## GALNT10 (Polypeptide N-acetylgalactosaminyltransferase 10), Homo sapiens [Q86SR1]

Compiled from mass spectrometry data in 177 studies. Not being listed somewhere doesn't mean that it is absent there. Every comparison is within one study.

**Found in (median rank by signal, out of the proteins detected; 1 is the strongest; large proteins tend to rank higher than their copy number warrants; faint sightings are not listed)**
  D283 Med cells | no. 910 of 9600 (1 study)
  aqueous humor | no. 410 of 1100 (3 studies, 380 to 410)
  cerebrospinal fluid | no. 540 of 1300 (6 studies, 450 to 940)
  uterine fluid | no. 1000 of 2400 (1 study)
  astrocytes | no. 1500 of 5600 (1 study)
  astrocytes (Homo sapiens with Human immunodeficiency virus 1 with Severe acute respiratory syndrome coronavirus 2) | no. 1600 of 5600 (1 study)
  astrocytes (Homo sapiens with Severe acute respiratory syndrome coronavirus 2) | no. 1600 of 5600 (1 study)
  iPSC-derived astrocytes | no. 1900 of 6900 (2 studies, 1400 to 2400)
  ARPE-19 cells | no. 2300 of 6600 (2 studies, 1600 to 3000)
  osteoblasts | no. 2600 of 7100 (1 study)
  RPE1 cells | no. 2100 of 4200 (2 studies, 1600 to 2500)
  A549 cells (Homo sapiens with Simian adenovirus Y25 with Severe acute respiratory syndrome coronavirus 2) | no. 2500 of 6400 (1 study)
  fibroblasts (Homo sapiens with Murine respirovirus) | no. 2800 of 7300 (1 study)
  valve interstitial cells | no. 3000 of 7600 (1 study)
  Hs 578T cells | no. 2700 of 5500 (1 study)
  cholangiocytes | no. 3200 of 7500 (1 study)
  bone marrow mesenchymal stem cells | no. 3200 of 7100 (1 study)
  TT cells | no. 3500 of 8100 (1 study)
  SaOS-2 cells | no. 3200 of 7000 (1 study)
  articular chondrocytes | no. 3300 of 7200 (1 study)
  A549 cells (Homo sapiens with Influenza A virus) | no. 3700 of 8800 (2 studies, 3300 to 4100)
  N/TERT-1 keratinocytes | no. 3300 of 6900 (1 study)
  bone marrow mesenchymal stromal cells | no. 3100 of 5800 (1 study)
  renal proximal tubular epithelial cells | no. 3500 of 7500 (1 study)
  A549-ACE2 cells | no. 3200 of 6300 (1 study)
  renal proximal tubular epithelial cells (Homo sapiens with BK polyomavirus) | no. 3500 of 7500 (1 study)
  hTERT RPE-1 cells | no. 3600 of 7800 (2 studies, 2100 to 5100)
  MRC-5 cells (Homo sapiens with Simian adenovirus Y25 with Severe acute respiratory syndrome coronavirus 2) | no. 3200 of 5900 (1 study)
  TIG-3 cells | no. 3400 of 6700 (1 study)
  HFFF-TERT fibroblasts (Homo sapiens with Human betaherpesvirus 5) | no. 3500 of 7000 (2 studies, 2300 to 4800)
  MDA-MB-231 cells | no. 3600 of 7000 (8 studies, middle half 2900 to 4400)
  kidney tubular epithelial cells | no. 4100 of 9200 (1 study)
  A549-ACE2 cells (Homo sapiens with Severe acute respiratory syndrome coronavirus 2) | no. 3500 of 6300 (1 study)
  aortic smooth muscle cells | no. 3200 of 5300 (1 study)
  H441 cells | no. 3900 of 7700 (2 studies, 3700 to 4100)
  MRC-5 cells | no. 3400 of 5900 (1 study)
  fibroblasts | no. 3800 of 7300 (3 studies, 2800 to 4300)
  cultured breast cell line | no. 3700 of 6900 (1 study)
  MDA-MB-468 cells | no. 4700 of 11000 (1 study)
  mesenchymal stem cells | no. 3800 of 7200 (2 studies, 3400 to 4200)
  SK-BR-3 cells | no. 3400 of 5600 (1 study)
  cerebral organoids | no. 3800 of 6900 (2 studies, 3300 to 4300)
  BT-549 cells | no. 3900 of 7500 (1 study)
  LM2 cells | no. 3900 of 7400 (1 study)
  A549 cells | no. 3900 of 7300 (14 studies, middle half 3600 to 4200)
  SU.86.86 cells | no. 4100 of 7900 (1 study)
  HT-1080 cells | no. 4300 of 8200 (1 study)
  LNCaP cells | no. 4600 of 8800 (1 study)
  HFFF2 cells (Homo sapiens with Human betaherpesvirus 5) | no. 4000 of 6800 (1 study)
  A549 cells (Homo sapiens with Human adenovirus C serotype 5) | no. 3700 of 5600 (1 study)
  MM.1S cells | no. 4500 of 8300 (1 study)
  proximal tubular epithelial cells | no. 3900 of 6400 (1 study)
  HepG2 cells | no. 4500 of 8200 (2 studies, 4100 to 4800)
  HFFF2 cells | no. 4100 of 6700 (1 study)
  fibroblasts (Homo sapiens with Human betaherpesvirus 5) | no. 4100 of 6900 (1 study)
  retinal pigment epithelium | no. 4300 of 7100 (1 study)
  MCF7 and T47D cells | no. 4400 of 7400 (1 study)
  A-498 cells | no. 4400 of 7400 (1 study)
  hepatic stellate cells | no. 4100 of 6400 (1 study)
  NCI-H660 cells | no. 5000 of 9500 (1 study)
  PANC-1 cells | no. 4500 of 7600 (2 studies, 3500 to 5500)
  osteosarcoma cells | no. 4400 of 7100 (1 study)
  RCC4 cells | no. 4200 of 6300 (1 study)
  HFFF-TERT fibroblasts (Homo sapiens with human cytomegalovirus) | no. 4500 of 7300 (1 study)
  PC-3 cells | no. 5000 of 9000 (1 study)
  BJ-5ta cells | no. 4200 of 6400 (1 study)
  synovial membrane | no. 4400 of 7000 (1 study)
  differentiated neural progenitor cells | no. 4100 of 5900 (1 study)
  midbrain organoids | no. 4200 of 6300 (1 study)
  PSN1 cells | no. 5000 of 8900 (1 study)
  LS1034 cells | no. 4800 of 7900 (1 study)
  iPSC-derived retinal pigment epithelium | no. 4700 of 7600 (1 study)
  KM12 cells | no. 4500 of 6700 (1 study)
  1321N1 cells | no. 5700 of 11000 (1 study)
  iPSC-derived microglia | no. 4500 of 6500 (1 study)
  A549-hACE2 cells (Homo sapiens with Severe acute respiratory syndrome coronavirus 2) | no. 4500 of 6700 (1 study)
  A549-hACE2 cells | no. 4600 of 6700 (1 study)
  placenta barrier model | no. 4700 of 7000 (1 study)
  EBC-1 cells | no. 4700 of 7100 (1 study)
  giant cell tumor of bone cells | no. 4800 of 7000 (1 study)
  BT-474 cells | no. 5000 of 7700 (2 studies, 3600 to 6400)
  MFM223 and MDA-MB-231 cells | no. 4700 of 6900 (1 study)
  Huh7 cells | no. 5000 of 7900 (6 studies, 3600 to 5400)
  metastatic pancreatic ductal adenocarcinoma tumor | no. 4800 of 7000 (1 study)
  blood outgrowth endothelial cells | no. 5300 of 8300 (1 study)
  LS180 cells | no. 6100 of 11000 (1 study)
  Calu-3 cells (Homo sapiens with Severe acute respiratory syndrome coronavirus 2) | no. 5100 of 7500 (2 studies, 4900 to 5300)
  colorectal tumor | no. 5900 of 10000 (1 study)
  HCT116 cells | no. 6200 of 11000 (1 study)
  aortic endothelial cells | no. 5600 of 8600 (1 study)
  BT-20 cells | no. 5400 of 8100 (1 study)
  liver endothelial cells | no. 5600 of 8400 (1 study)
  foreskin fibroblasts | no. 5700 of 8800 (1 study)
  HUVEC | no. 5400 of 7900 (2 studies, 4400 to 6500)
  endothelial colony forming cells | no. 5800 of 8300 (1 study)
  Merkel cell carcinoma xenograft tumor (Homo sapiens with Mus musculus) | no. 6600 of 11000 (1 study)
  SK-MEL-28 cells | no. 6700 of 11000 (1 study)
  prostate cancer cells | no. 6600 of 9600 (1 study)
  HEK293 cells | no. 7400 of 11000 (1 study)

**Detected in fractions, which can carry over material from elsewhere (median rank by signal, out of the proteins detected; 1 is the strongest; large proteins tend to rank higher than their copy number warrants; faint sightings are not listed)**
  RPE-1 cells, culture medium | no. 78 of 410 (1 study)
  PANC-1 cells, culture medium | no. 160 of 1200 (1 study)
  HCC4006 cells, culture medium | no. 180 of 850 (1 study)
  A549 cells, culture medium | no. 360 of 2900 (2 studies, 200 to 530)
  colorectal cancer organoids, culture medium | no. 500 of 3700 (1 study)
  keratinocytes, culture medium | no. 300 of 1200 (1 study)
  MDA-MB-231 cells, culture medium | no. 470 of 2500 (2 studies, 460 to 480)
  A549 cells, early endosomes (Homo sapiens with Influenza A virus) | no. 840 of 7400 (1 study)
  bone marrow mesenchymal stromal cells, culture medium | no. 430 of 1900 (1 study)
  retinal pigment epithelium, mitochondria-enriched fraction | no. 670 of 4100 (1 study)
  LS1034 cells, culture medium | no. 790 of 5700 (1 study)
  KM12L4a cells, culture medium | no. 610 of 2700 (1 study)
  WI-26 fibroblasts, culture medium | no. 560 of 2000 (1 study)
  ASC52telo cells, extracellular vesicles | no. 800 of 3700 (1 study)
  SW480 cells, culture medium | no. 950 of 5100 (1 study)
  mesenchymal stromal cells, extracellular vesicles | no. 630 of 2200 (1 study)
  iPSC-derived astrocytes, culture medium | no. 910 of 3100 (1 study)
  plasma cells, cell surface | no. 990 of 3500 (1 study)
  nasal epithelial cells, mucus | no. 1200 of 4000 (1 study)

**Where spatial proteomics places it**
  golgi apparatus | liver, SGBS adipocytes
  Golgi apparatus | U2OS cells

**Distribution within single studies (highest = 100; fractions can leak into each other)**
  biliary tract cancer cell lines 100, thyroid cancer cells 56, central nervous system cancer cell lines 48, kidney cancer cell lines 48, down to autonomic ganglia cancer cell lines 12
  SK-BR-3 cells 100, BT-549 cells 73, HCC1937 cells 57, MCF7 cells 43, down to HCC70 cells 32
  T47D cells 100, MDA-MB-157 cells 73, HCC1419 cells 70, CAL-51 cells 67, down to SUM149PT cells 32
  BT-549 cells 100, MDA-MB-453 cells 75, MDA-MB-231 cells 69, MDA-MB-468 cells 65, down to HCC2157 cells 33
  COG-LL-356h cells 100, CCRF-SB cells 89, TALL-104 cells 74, Kasumi-2 cells 56, down to 380 cells 20
  TT cells 100, SU.86.86 cells 63, KYSE-270 cells 1
  RPE1 cells 100, HEK293T cells 32, HCT116 cells 29, U2OS cells 28
  SNU-387 cells 100, HuH-6 cells 48, PLC/PRF/5 cells 40, SNU-182 cells 39, down to Hep3B cells 3
  SNU-387 cells 100, PH5CH-LTm cells 62, PH5CM-LTb1 cells 56, Huh-6 cells 48, down to Hep3B cells 3
  NCI-H1975 cells culture medium 100, NCI-H1437 cells culture medium 59, NCI-H23 cells culture medium 10
  fractions of neural stem cells: cytosol 100, whole 58, nucleus 12
  fractions of MDA-MB-231 cells: motile vesicles 100, large extracellular vesicles 71, blebbisomes 32, small extracellular vesicles 29

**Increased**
  extracellular vesicles isolated from human amniotic fluid | term vs second trimester gestation | 3.2x (n=6)
  human ASC/TERT1 adipose-derived mesenchymal stem cells carrying an empty vector | osteogenic induction for 14 days vs growth medium (day 0), mock control cells | 1.7x (n=3)
  primary B cells isolated from human peripheral blood and cultured | EBV infection (2 days) vs uninfected | 1.6x (n=3)
  primary B cells isolated from human peripheral blood and cultured | EBV infection (4 days) vs uninfected | 2x (n=3)
  primary B cells isolated from human peripheral blood and cultured | EBV infection (7 days) vs uninfected | 1.9x (n=3)
  primary B cells isolated from human peripheral blood and cultured | EBV infection (14 days) vs uninfected | 2.3x (n=3)
  cultured human cells | FBL knockdown vs scrambled control, 48 h | 1.5x (n=3)
  cultured human cells | FBL knockdown vs scrambled control, 96 h | 1.5x (n=3)
  CD34-positive hematopoietic stem cells from mobilized peripheral blood of healthy donors, expanded in vitro | 14 days on 2D polystyrene vs day 0 | 2.4x (n=4)
  CD34-positive hematopoietic stem cells from mobilized peripheral blood of healthy donors, expanded in vitro | 14 days on 3D PDMS scaffolds vs day 0 | 2.3x (n=4)
  H9 human embryonic stem cells differentiating into induced neurons by NGN2 induction | day 1 vs day 0 of neuronal differentiation | 1.4x (n=2)
  H9 human embryonic stem cells differentiating into induced neurons by NGN2 induction | day 2 vs day 0 of neuronal differentiation | 2.1x (n=2)
  human induced pluripotent stem cells differentiated into keratinocytes in culture | passage 0 vs day 17 of differentiation | 2.3x (n=5)
  human KOLF2.1J iPSCs differentiated into neurons in culture | day 3 of neuronal differentiation vs undifferentiated iPSCs | 3.2x (n=5)
  human Ff-I01 iPSCs differentiated into hepatocyte-like cells in 2D culture | day 4 of differentiation vs day 0 iPSCs | 6.7x (n=2)
  human Ff-I01 iPSCs differentiated into hepatocyte-like cells in 2D culture | day 7 of differentiation vs day 0 iPSCs | 5.3x (n=3)
  human Ff-I01 iPSCs differentiated into hepatocyte-like cells in 2D culture | day 9 of differentiation vs day 0 iPSCs | 4.3x (n=3)
  human Ff-I01 iPSCs differentiated into hepatocyte-like cells in 2D culture | day 11 of differentiation vs day 0 iPSCs | 4x (n=3); this study has 3 more such comparisons
  lysosomes isolated by Lyso-IP from human K562 CRISPRi cells (total lysosomal extract) | ATP6V1E1 knockdown vs non-targeting control | 1.4x (n=3)
  culture medium of human kidney PDGFRβ+ mesenchymal cells | TGF-β1 (48 h) vs untreated | 1.4x (n=3)
  culture medium of human kidney PDGFRβ+ mesenchymal cells | TGF-β1 (72 h) vs untreated | 1.5x (n=3)
  culture medium of human kidney PDGFRβ+ mesenchymal cells | TGF-β1 (96 h) vs untreated | 1.4x (n=3)
  human LNCaP cells | compound T (48 h) vs DMSO | 2.3x (n=3)
  human LX2 hepatic stellate cells | TGFb vs serum-free medium alone | 1.9x (n=3)
  human LX-2 hepatic stellate cell line lysates | TGF-β1 vs untreated | 2.3x (n=6)
  human MCF10A cells | TGF-β1 (10 days) vs untreated | 2.7x (n=2)
  human MCF7 breast cancer cells | long-term estrogen-deprived (LTED) vs parental, both serum-starved and unstimulated | 2x (n=3)
  human MCF7 breast cancer cells | tamoxifen-resistant (TAMR) vs parental, both serum-starved and unstimulated | 2.7x (n=3)
  human MCF7 breast cancer cells | long-term estrogen-deprived (LTED) cells in their own estrogen-free medium vs parental cells in normal medium | 1.8x (n=3)
  human MCF7 breast cancer cells | tamoxifen-resistant (TAMR) cells with 4-hydroxytamoxifen vs parental cells in normal medium | 2.3x (n=3)
  human MCF7 breast cancer cells | long-term estrogen deprivation vs parental regular medium | 2.1x (n=3)
  human MDA-MB-231 breast cancer cells | NEDD4 siRNA knockdown vs control siRNA | 1.3x (n=3)
  conditioned medium of immortalized Duchenne muscular dystrophy human myotubes | TGFb1 (20 ng/ml, 5 h) vs untreated, both with control siRNA | 3.8x (n=3)
  conditioned medium of immortalized Duchenne muscular dystrophy human myotubes | TGFb1 (20 ng/ml, 5 h) vs untreated, both with SETDB1 knockdown | 2.7x (n=3)
  human NCI-H1975 lung carcinoma cells | TGF-beta (24 h) vs unstimulated | quantified only in H1975 TGF-beta (n=3)
  human OCI-Ly18 diffuse large B cell lymphoma cells | EZH2 inhibitor vs DMSO | 2.1x (n=4)
  human OCI-Ly18 diffuse large B cell lymphoma cells | DOT1L inhibitor plus EZH2 inhibitor vs DMSO | 4x (n=4)
  human OCI-Ly8 diffuse large B cell lymphoma cells | DOT1L inhibitor plus EZH2 inhibitor vs DMSO | quantified only in Combination (n=4)
  human PANC-1 pancreatic cancer cells | PRLX-93936 (500 nM, 10 h) vs DMSO | 1.6x (n=3)
  human SU-DHL-6 diffuse large B cell lymphoma cells | DOT1L inhibitor plus EZH2 inhibitor vs DMSO | 1.8x (n=4)
  secreted proteins in culture medium of human WI-26 fibroblasts | GRASP55 knockout vs wild type | 1.6x (n=4)

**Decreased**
  human A549 cells | PR8 virus with NS1 F103/M106 infection vs mock | 1.6x (n=6)
  human AC16 cardiomyocyte cell line cells | shRPL3 with RPL3L expression vs parental RPL3-expressing cells, both with doxycycline for 8 days | 1.6x (n=3)
  conditioned medium of human adipocytes differentiated in culture from adipose-derived stem cells | HSL siRNA knockdown vs control GFP siRNA | 1.5x (n=8)
  human Calu-3 lung adenocarcinoma cells | ancestral SARS-CoV-2 (3 days) vs not infected | 1.3x (n=3)
  human Calu-3 lung adenocarcinoma cells | alpha variant SARS-CoV-2 (3 days) vs not infected | 1.3x (n=3)
  cultured human cells (FamC set) | Torin vs DMSO | 2.1x (n=4)
  conditioned medium of human H1299 leader subpopulation cells vs conditioned medium of human H1299 follower subpopulation cells | leader vs follower subpopulation | 3.7x (n=4)
  normal human dermal fibroblasts cultured in vitro | conversion into adipocyte-like cells vs non-converted fibroblasts | quantified only in Fibroblasts (n=6)
  conditioned medium of human DiFi colorectal cancer cells | 3D bioreactor vs 2D plate culture, supermeres | 9.2x (n=3)
  H9 human embryonic stem cells differentiating into induced neurons by NGN2 induction | day 8 vs day 0 of neuronal differentiation | 1.4x (n=2)
  H9 human embryonic stem cells differentiating into induced neurons by NGN2 induction | day 10 vs day 0 of neuronal differentiation | 1.5x (n=2)
  H9 human embryonic stem cells differentiating into induced neurons by NGN2 induction | day 12 vs day 0 of neuronal differentiation | 2.1x (n=2)
  human iPSC-derived cells carrying doxycycline-inducible NGN2, cultured feeder-free | day 7 of neuronal induction vs undifferentiated iPSCs | quantified only in iPSC (n=3)
  human iPSC-derived cells carrying doxycycline-inducible NGN2, cultured feeder-free | day 14 of neuronal induction vs undifferentiated iPSCs | quantified only in iPSC (n=3)
  human induced pluripotent stem cells 201B7 vs human dermal fibroblasts HDF1388 in culture | iPSC 201B7 vs parental dermal fibroblasts | 2.6x (n=3)
  human KOLF2.1J iPSCs differentiated into neurons in culture | day 7 of neuronal differentiation vs undifferentiated iPSCs | 2.7x (n=5)
  early-stage non-small cell lung cancer tumours | squamous cell carcinoma vs adenocarcinoma | 1.5x (n=32)
  early-stage non-small cell lung cancer tumours | large cell neuroendocrine carcinoma vs adenocarcinoma | 1.5x (n=10)
  serum-free culture medium of human MDA-MB-231 breast cancer cells | palbociclib (7 days) vs DMSO | 1.7x (n=3)
  human PANC-1 pancreatic cancer cells | RMC-7977 (168 h) vs DMSO | 1.5x (n=3)
  human PaTu-8902 pancreatic cancer cells | 500 nM brequinar (7 days) vs DMSO | 1.3x (n=3)
  human PaTu-8902 pancreatic cancer cells | 5 uM brequinar (7 days) vs DMSO | 2.8x (n=3)
  human RPE1 cells arrested in G1 with palbociclib | enlarged cells vs contact-inhibited cells, both in palbociclib for 6 days | 1.4x (n=3)
  in vitro differentiated human SGBS adipocytes | 10 µM TBBPS vs DMSO (8 days) | 1.5x (n=4)
  human SH-SY5Y neuroblastoma cells | differentiation for 10 days vs undifferentiated, wild type | 3x (n=3)
  tissue-engineered human veins | reconditioning with whole blood vs decellularized | 1.4x (n=15)

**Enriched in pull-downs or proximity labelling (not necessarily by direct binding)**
  StcE E447D mucin pull-downs from human Capan-2 pancreatic cancer cell lysate vs human Capan-2 pancreatic cancer cell lysate | StcE E447D pull-down vs unenriched lysate | 110x (n=3)

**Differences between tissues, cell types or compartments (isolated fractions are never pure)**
  Homo sapiens A549 cells | late vs early endosomes, infected without amphotericin B | 7.6x lower (n=3)
  conditioned medium of human DiFi colorectal cancer cells | supermeres vs extracellular vesicle pellet, 2D culture | quantified only in Supermere 2D (n=3)
  extracellular vesicles from human MDA-MB-231 breast cancer cells | MoVes vs small EVs | 3.5x higher (n=3)
  human neural stem cells | nucleus vs whole cell input | 4.1x lower (n=4)
  human neural stem cells | nucleus vs cytosol | 8.5x lower (n=4)
  Homo sapiens | fibroblast-like synoviocytes vs mesenchymal stromal cells | 6.6x lower (n=5)